Mus musculus Slc6a13 (Sodium- and chloride-dependent GABA transporter 2)

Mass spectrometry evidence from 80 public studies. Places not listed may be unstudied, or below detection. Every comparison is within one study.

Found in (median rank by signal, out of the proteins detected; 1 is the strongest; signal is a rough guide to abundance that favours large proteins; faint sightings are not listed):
  circle of Willis	no. 390 of 4000 (1 study)
  hepatocytes	no. 1400 of 6600 (3 studies, 1300 to 2200)
  gonadal white adipocytes	no. 2400 of 7600 (1 study)
  liver	no. 2300 of 5400 (49 studies, middle half 1800 to 2900)
  kidney	no. 2300 of 5200 (11 studies, middle half 1800 to 3300)
  primary hepatocytes	no. 2300 of 4900 (2 studies, 1900 to 2600)
  cerebrospinal fluid	no. 1700 of 2800 (1 study)
  visceral adipose tissue	no. 3500 of 8700 (1 study)
  retina	no. 2600 of 4500 (3 studies, 970 to 2600)
  subcutaneous adipose tissue	no. 3700 of 8700 (1 study)
  neural retina	no. 2900 of 5300 (1 study)
  kidney tubules	no. 3400 of 6100 (2 studies, 3000 to 3900)
  brain endothelial cells	no. 3700 of 6400 (2 studies, 3600 to 3700)
  epididymal white adipose tissue	no. 4000 of 6700 (2 studies, 3800 to 4100)
  dorsal root ganglion	no. 5000 of 8800 (2 studies, 4600 to 5300)
  brown adipose tissue	no. 5200 of 7900 (1 study)
  brain	no. 5800 of 8900 (2 studies, 5000 to 6600)

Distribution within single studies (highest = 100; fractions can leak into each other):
  liver 100, kidney 98, brain 33
  sciatic nerve 100, dorsal root ganglion 62, dorsal spinal cord 35

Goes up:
  oxaliplatin (50 uM, 48 h) vs vehicle — cultured dorsal root ganglion explants of adult wild-type mice — 1.8× (n=4)
  high-fat diet-induced obesity vs chow-fed control — inguinal white adipose tissue of adult male C57BL/6J mice — 5.1× (n=5)
  4 weeks vs 1 week of age — kidney of C57BL/6J mice — 5.2× (n=10)
  NPLC0393 vs no NPLC0393, both with CCl4 — liver of male C57BL/6 mice — 1.4× (n=3)
  4 weeks vs 1 week of age — liver of C57BL/6J mice — 2.1× (n=10)
  high-fat diet vs control diet — subcutaneous white adipose tissue of adult male C57BL/6 mice — 2× (n=6)

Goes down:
  4 weeks vs 1 week of age — brain of C57BL/6J mice — 1.9× (n=9)
  medium from Atg7 knockout adipocytes vs medium from wild type adipocytes, both on high-fat diet — medium conditioned for 24 h by gonadal white adipose tissue adipocytes from high-fat-diet-fed mice — 3.7× (n=4)
  ischemia-reperfusion injury vs sham, both on control diet — kidney of male mice — 2.2× (n=3)
  DEN-induced tumor vs saline-treated liver — mitochondria isolated from liver of adult C3H/HeJ mice — 2× (n=8)
  DEN-induced tumor vs nontumor tissue of DEN-treated mice — mitochondria isolated from liver of adult C3H/HeJ mice — 1.6× (n=9)
  CCl4 vs olive oil control — liver of male C57BL/6 mice — 1.4× (n=3)
  HPRT1 DsiRNA lipid nanoparticles vs no lipid nanoparticles, wild type — liver of mice — 1.8× (n=3)
  high-fat diet vs chow diet, both vehicle-treated — liver tissue of adult male C57BL/6N mice on a high-fat diet vs liver tissue of adult male C57BL/6N mice on a chow diet — 2× (n=3)
  hepatocyte Tsc1 knockout vs wild type — livers of adult female mice after 24 h fasting — 1.3× (n=4)
  hepatocyte Tsc1 knockout with RagA GTP vs wild type — livers of adult female mice after 24 h fasting — 1.6× (n=4)
  advanced NASH (fibrotic) vs normal — liver of mice — 1.6× (n=8)
  liver-specific Lonp1 knockout vs wild type — liver of mice — 1.5× (n=3)
  hepatocyte-specific Atg7 knockout vs control — cytoplasmic fraction of livers from 3-month-old C57BL/6 mice — 3.3×

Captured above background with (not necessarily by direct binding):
  astrocyte TurboID endfoot pull-down vs tdTomato control pull-down, both PBS-injected — streptavidin pull-downs of biotinylated proteins from isolated cortical blood vessels of adult mice with astrocyte-specific AAV expression — quantified only in TurboID PBS (n=3)
  TRF2 ChIP vs IgG ChIP — ChIP pull-downs of crosslinked chromatin from mouse liver — quantified only in TRF2 ChIP (n=4)

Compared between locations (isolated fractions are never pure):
  brain capillary fraction vs whole brain lysate — Mus musculus — 11× higher (n=4)
  kidney vs brain — Mus musculus — 2.9× higher (n=2)
  liver vs brain — Mus musculus — 3× higher (n=2)
  lung vs kidney — Mus musculus — quantified only in kidney (n=3)